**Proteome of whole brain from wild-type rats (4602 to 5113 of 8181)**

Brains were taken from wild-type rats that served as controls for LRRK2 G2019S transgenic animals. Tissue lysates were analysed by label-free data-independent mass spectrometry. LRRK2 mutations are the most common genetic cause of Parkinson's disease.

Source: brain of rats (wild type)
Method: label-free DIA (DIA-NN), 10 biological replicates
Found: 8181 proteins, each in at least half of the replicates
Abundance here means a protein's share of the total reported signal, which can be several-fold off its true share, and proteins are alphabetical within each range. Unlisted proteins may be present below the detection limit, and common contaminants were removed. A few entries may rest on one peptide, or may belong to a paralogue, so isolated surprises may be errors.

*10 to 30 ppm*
Aasdhppt
Abcf2
Ablim3
Abraxas2
Ago3
Ajap1
Akt2
Anapc13
Anapc4
Ankrd46
Ankrd49
Ano10
Ap1ar
Ap1s2
Asphd2
Bace1
Bad
Baz1b
Bcap29
Bmi1
Btrc
C10h17orf75
C1h19orf12
C1qb
C3
Ca1
Cacna1c
Cacnb1
Card10
Casp3
Ccdc43
Cdk16
Cfap20
Cgnl1
Chat
Chn2
Chst12
Ciao2b
Clgn
Cmip
Cnnm1
Cnot11
Cntn4
Commd4
Cpox
Crp
Cx3cl1
Cyb561d2
Cyb5r4
Cyp4x1
Dcakd
Dcun1d3
Dcun1d5
Ddr1
Dennd4b
Dennd5a
Dnajb14
Drap1
Dtd2
Dtnb
Dtymk
Dus3l
Dzank1
Efnb1
Elapor2
Elp4
Epm2a
Erap1
Exosc2
Exosc3
Faah
Fam171b
Fbn1
Fbxl20
Fmc1
Fv1
Gadd45gip1
Galnt17
Galt
Gas2l1
Gdpd2
Gfm2
Glt1d1
Grk6
Grm8
Gtf2e2
Gtf2f2
Gtf3c4
Hdlbp
Htatsf1
Ift57
Igsf1
Igtp
Inpp4b
Insr
Iqgap2
Ivns1abp
Jam2
Kcne5
Kcnj11
Kcnj9
Kcnk1
Kdsr
Kidins220
Kifap3
Klhl11
Ksr2
Lmcd1
Lpar1
Lrrc73
Lsr
Lyrm9
Mapkap1
Matcap1
Mdga1
Mdn1
Med13l
Mef2c
Mettl26
Mfsd6
Mia2
Mkrn2
Mrm3
Mrpl11
Mrpl18
Mrpl22
Mrpl23
Mrpl24
Mrpl27
Mrps10
Mrps30
Mrps9
Mthfd2l
Mtif2
Mtr
Mtus2
Mvb12b
Naa20
Nacad
Nav3
Ndufaf6
Nectin2
Nemf
Nfib
Nkrfl
Nme7
Npat
Nprl2
Nsdhl
Nsg1
Nsg2
Nsmf
Ntng2
Ntrk3
Nup133
Nxn
Osbpl11
Oxld1
Patj
Pdlim1
Pdlim3
Phax
Phldb1
Phykpl
Pi4kb
Pigt
Pip4p2
Pla2g15
Plcd3
Pld1
Ppp1r11
Ppp2r2b
Prpf6
Ptgfrn
Ptpdc1
Ptpn1
Ptprt
Pum3
Qng1
Rabgap1l
Rabggtb
Rabl2
Ralbp1
Ranbp10
Ranbp6
Rapgef6
Rasgef1a
Rbm42
Retreg3
RGD1308601
Rgs8
Rhof
Rimkla
Ripor1
Rnf2
Robo1
Rpusd2
Rundc3b
Samd14
Scaf4
Scrn2
Sdc3
Sdhaf3
Sez6
Sfr1
Sidt1
Slc29a2
Slc41a3
Slitrk1
Smarcb1
Smpd4
Smyd5
Snurf
Son
Stat6
Ston2
Sun1
Svop
Syt6
Syvn1
Tab1
Taf15
Tango2
Tax1bp1
Tbck
Tenm2
Tenm3
Tex2
Tex264
Tgfbrap1
Timm10b
Tle3
Tmem132b
Tmem205
Tmem214
Tmem41a
Tmem70
Tmod3
Ttc39b
Tub
Tyro3
Ube2g2
Ubp1
Ubxn7
Unc13c
Unc5a
Upp1
Uprt
Uqcc4
Urb2
Usp19
Utp14a
Vhl
Wdr12
Xkr4
Xpnpep3
Yes1
Ypel5
Ythdf3
Zdhhc20
Zfand2b
Zfp638
Zyg11b

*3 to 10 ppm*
Aadat – Kynurenine/alpha-aminoadipate aminotransferase, mitochondrial
Acbd4 – Acyl-CoA-binding domain-containing protein 4
Acss3 – Acyl-CoA synthetase short-chain family member 3, mitochondrial
Adgrb2 – Adhesion G protein-coupled receptor B2
Adora1 – Adenosine receptor A1
Akap9 – A-kinase anchoring protein 9
Apc2 – Adenomatous polyposis coli protein 2
Arfip1 – Arfaptin-1
Arhgef18 – Rho/Rac guanine nucleotide exchange factor 18
Arl2bp – ADP-ribosylation factor-like protein 2-binding protein
Armcx2 – Armadillo repeat containing, X-linked 2
Arpc1b – Actin-related protein 2/3 complex subunit 1B
As3mt – Arsenite methyltransferase
Asb6 – Ankyrin repeat and SOCS box-containing 6
Asphd1 – Aspartate beta-hydroxylase domain containing 1
Atg13 – Autophagy-related protein 13
Atp11c – Phospholipid-transporting ATPase
Atxn1 – Ataxin-1
Atxn3 – Ataxin-3
B3glct – Beta-1,3-glucosyltransferase
B4gat1 – Beta-1,4-glucuronyltransferase 1
Bacc1 – BPTF-associated chromatin complex component 1
Bcl2l2 – Bcl-2-like protein 2
Bdh2 – Dehydrogenase/reductase SDR family member 6
Bmerb1 – bMERB domain-containing protein 1
Bnip1 – Vesicle transport protein SEC20
Borcs5 – BLOC-1-related complex subunit 5
Brinp2 – BMP/retinoic acid-inducible neural-specific protein 2
Cacng2 – Voltage-dependent calcium channel gamma-2 subunit
Cbarp – CACN subunit beta associated regulatory protein
Ccdc28b – Ccdc28b protein
Ccdc92b
Ccnyl1 – Cyclin Y-like 1
Cdc37l1 – Hsp90 co-chaperone Cdc37-like 1
Chchd4 – Mitochondrial intermembrane space import and assembly protein 40
Clptm1l – Lipid scramblase CLPTM1L
Cnnm3 – Metal transporter
Cnot2 – CCR4-NOT transcription complex, subunit 2
Cnot7
Cog2 – Conserved oligomeric Golgi complex subunit 2
Cog7 – Conserved oligomeric Golgi complex subunit 7
Cox18 – Cytochrome c oxidase assembly factor COX18
Cpne2 – Copine-2
Creb1 – Cyclic AMP-responsive element-binding protein 1
Crppa – D-ribitol-5-phosphate cytidylyltransferase
Ctsf – Cathepsin F
Ctss – Cathepsin S
Ctu2 – Cytoplasmic tRNA 2-thiolation protein 2
Cwf19l1 – CWF19-like protein 1
Cybrd1 – Plasma membrane ascorbate-dependent reductase CYBRD1
Dad1 – Dolichyl-diphosphooligosaccharide--protein glycosyltransferase subunit DAD1
Dbh – Dopamine beta-hydroxylase
Dennd4c – DENN domain containing 4C
Dera – deoxyribose-phosphate aldolase
Dhrs13
Dmxl1 – DmX-like protein 1
Dnah7 – Dynein axonemal heavy chain 7
Dnajc10 – DnaJ homolog subfamily C member 10
Dock1
Dpm3 – Dolichol-phosphate mannosyltransferase subunit 3
Dpyd – Dihydropyrimidine dehydrogenase [NADP(+)]
Egfr – Receptor protein-tyrosine kinase
Eif2ak2 – Eukaryotic translation initiation factor 2-alpha kinase 2
Eif2ak4 – eIF-2-alpha kinase GCN2
Eif2b4 – Translation initiation factor eIF2B subunit delta
Ephb2 – receptor protein-tyrosine kinase
Ergic2 – Endoplasmic reticulum-Golgi intermediate compartment protein
Exosc5 – Exosome component 5
Fabp4 – Fatty acid-binding protein, adipocyte
Fam171a1 – Family with sequence similarity 171, member A1
Fam210b
Fam3c – Protein FAM3C
Fat3 – Protocadherin Fat 3
Fbxl15 – F-box/LRR-repeat protein 15
Fbxo21 – F-box protein 21
Fbxo44 – F-box protein 44
Fcgrt – IgG receptor FcRn large subunit p51
Flrt1 – Leucine-rich repeat transmembrane protein FLRT1
Gatad2b – GATA zinc finger domain containing 2B
Gatb – Glutamyl-tRNA(Gln) amidotransferase subunit B, mitochondrial
Gcat – Glycine C-acetyltransferase
Ggct – gamma-glutamylcyclotransferase
Gjb1 – Gap junction beta-1 protein
Glrb – Glycine receptor subunit beta
Gnpat – Dihydroxyacetone phosphate acyltransferase
Gramd1b – GRAM domain containing 1B
Gskip – GSK3B-interacting protein
Gtf2f1 – General transcription factor IIF subunit 1
Gtpbp3 – 5-taurinomethyluridine-[tRNA] synthase subunit GTPB3, mitochondrial
Hm13
Hspb6 – Heat shock protein beta-6
Htra1 – Serine protease HTRA1
Ighm – Immunoglobulin heavy constant epsilon
Igsf3 – Immunoglobulin superfamily member 3
Il1rapl1 – Interleukin-1 receptor accessory protein-like 1
Ilkap – Integrin-linked kinase-associated serine/threonine phosphatase 2C
Inpp5b – Type II inositol 1,4,5-trisphosphate 5-phosphatase
Irf2bpl – Probable E3 ubiquitin-protein ligase IRF2BPL
Irf3 – Interferon regulatory factor 3
Irs2 – Insulin receptor substrate 2
Kbtbd2 – Kelch repeat and BTB domain containing 2
Kcnc4 – Voltage-gated potassium channel KCNC4
Kcnip3 – Calsenilin
Kcnt1 – Potassium channel subfamily T member 1
Kcnv1 – Potassium voltage-gated channel subfamily V member 1
Kdm1a
Klhl17 – Kelch-like protein 17
Klhl9 – Kelch-like 9 (Drosophila)
Kpna5 – Importin subunit alpha-6
Kpna6 – Importin subunit alpha
Kti12 – Protein KTI12 homolog
Lage3
Larp6 – La ribonucleoprotein 6, translational regulator
Lemd3 – Inner nuclear membrane protein Man1
Lima1 – LIM domain and actin-binding protein 1
Lrfn3 – Leucine-rich repeat and fibronectin type-III domain-containing protein 3
Lrrc75a
Lrrc8d – Volume-regulated anion channel subunit LRRC8D
Magee1 – Melanoma-associated antigen E1
Map3k20 – Mitogen-activated protein kinase kinase kinase 20
Marf1 – Meiosis regulator and mRNA stability factor 1
Mfge8 – Lactadherin
Mief1 – Mitochondrial dynamics protein MID51
Miga1 – Mitoguardin 1
Mipep – Mitochondrial intermediate peptidase
Mlip – Muscular LMNA-interacting protein
Mrpl15 – Mitochondrial ribosomal protein L15
Mrpl16 – Large ribosomal subunit protein uL16m
Mrpl47
Mrps14
Mrps26 – Small ribosomal subunit protein mS26
Mrrf – Ribosome-recycling factor, mitochondrial
Msmo1 – Methylsterol monooxygenase 1
Mta1 – Metastasis-associated protein MTA1
Myo5b – Unconventional myosin-Vb
Myocd – Myocardin
Naa10 – N-terminal amino-acid N(alpha)-acetyltransferase NatA
Nck1 – NCK adaptor protein 1
Nmnat1 – Nicotinamide-nucleotide adenylyltransferase
Npc1 – NPC intracellular cholesterol transporter 1
Nrcam – Neuronal cell adhesion molecule
Nrf1 – Nuclear respiratory factor 1
Nt5dc2 – 5'-nucleotidase domain-containing protein 2
Nudt14 – Uridine diphosphate glucose pyrophosphatase NUDT14
Nudt15
Nudt8
Nup160 – Nucleoporin 160
Nup214 – Nucleoporin 214
Nup50 – Nuclear pore complex protein Nup50
Ogfrl1 – Opioid growth factor receptor-like protein 1
Osbpl2
P4ha1 – Prolyl 4-hydroxylase subunit alpha-1
Palmd – Palmdelphin
Pars2 – Probable proline--tRNA ligase, mitochondrial
Parva – Alpha-parvin
Pcdh19 – Protocadherin-19
Pcid2 – PCI domain-containing protein 2
Pcif1 – Uncharacterized protein
Pcmtd1 – Protein-L-isoaspartate O-methyltransferase domain-containing protein 1
Pds5a – Sister chromatid cohesion protein PDS5 homolog A
Pex5 – Peroxisomal targeting signal 1 receptor
Phactr4 – Phosphatase and actin regulator 4
Phkg1 – Phosphorylase b kinase gamma catalytic chain, skeletal muscle/heart isoform
Phyh – Phytanoyl-CoA dioxygenase, peroxisomal
Pih1d1 – PIH1 domain-containing protein 1
Pkp2 – Plakophilin-2
Plxdc2 – Plexin domain containing 2
Polr1c
Polr2c – DNA-directed RNA polymerase II subunit RPB3
Polr2h – DNA-directed RNA polymerases I, II, and III subunit RPABC3
Ppox – Amine oxidase
Ppp1r18 – RGD1309543 protein
Prrc2b – Proline-rich coiled-coil 2B
Pts – 6-pyruvoyl tetrahydrobiopterin synthase
Pxn – Paxillin
Q642A4 – UPF0598 protein C8orf82 homolog
R3hdm1 – R3H domain containing 1
Rab27a – Ras-related protein Rab-27A
Rab28 – Ras-related protein Rab-28
Rabepk – Rab9 effector protein with kelch motifs
Rad21
Rbm10 – RNA-binding protein 10
Rbm12 – RNA-binding protein 12
Rcl1
Rdh13 – NADP-retinol dehydrogenase
Rgs9 – Regulator of G-protein signaling 9
Rmnd5a
Rnf31 – RBR-type E3 ubiquitin transferase
Rps6ka2 – Ribosomal protein S6 kinase
Rufy1 – RUN and FYVE domain-containing protein 1
Rufy2 – RUN and FYVE domain containing 2
Samhd1 – Deoxynucleoside triphosphate triphosphohydrolase SAMHD1
Sdf2l1 – Stromal cell-derived factor 2-like 1
Sdf4 – 45 kDa calcium-binding protein
Sec24a – SEC24 homolog A, COPII coat complex component
Sec61b
Sh2d3c – SH2 domain containing 3C
Shf – Src homology 2 domain containing F
Shpk
Slc18a2 – Synaptic vesicular amine transporter
Slc25a19 – Mitochondrial thiamine pyrophosphate carrier
Slc33a1 – Acetyl-coenzyme A transporter 1
Slc38a1 – Sodium-coupled neutral amino acid symporter 1
Slc7a10 – Solute carrier family 7 member 10
Slco1c1 – Solute carrier organic anion transporter family member 1C1
Smim26 – Small integral membrane protein 26
Smndc1 – Survival of motor neuron-related-splicing factor 30
Spp1 – Osteopontin
Ssbp3 – Single-stranded DNA-binding protein 3
Stard3nl – STARD3 N-terminal like
Stat2 – Signal transducer and activator of transcription
Stau2 – Double-stranded RNA-binding protein Staufen homolog 2
Stum
Synpo2 – Synaptopodin-2
Tbc1d10a – TBC1 domain family, member 10a
Tbc1d13 – TBC1 domain family member 13
Tbc1d9b – TBC1 domain family member 9B
Tbr1 – T-box brain transcription factor 1
Tcf25 – Transcription factor 25
Tcf4 – Transcription factor 4
Tmed8
Tmem106b – Transmembrane protein 106B
Tmem223 – Transmembrane protein 223
Tmem41b – Transmembrane protein 41B
Tnfaip8 – Tumor necrosis factor alpha-induced protein 8
Trappc13 – Trafficking protein particle complex subunit 13
Trmu – Mitochondrial tRNA-specific 2-thiouridylase 1
Tsc22d2 – TSC22 domain family, member 2
Tspan15
Tspyl4
Ubap1 – Ubiquitin-associated protein 1
Ubap2 – Ubiquitin-associated protein 2
Ubash3b
Ugcg – Ceramide glucosyltransferase
Usp25 – Ubiquitin carboxyl-terminal hydrolase 25
Vamp3 – Vesicle-associated membrane protein 3
Vamp5 – Vesicle-associated membrane protein 5
Vldlr – Very low-density lipoprotein receptor
Vps37a
Vps8 – VPS8 subunit of CORVET complex
Vwf – von Willebrand factor
Wdr18 – WD repeat-containing protein 18
Wdtc1 – WD and tetratricopeptide repeats protein 1
Xrcc5 – X-ray repair cross-complementing protein 5
Xrcc6 – X-ray repair cross complementing 6
Zfpl1 – Zinc finger protein-like 1
Zfr2
Zmiz2 – Zinc finger, MIZ-type containing 2
Zw10 – Centromere/kinetochore protein zw10 homolog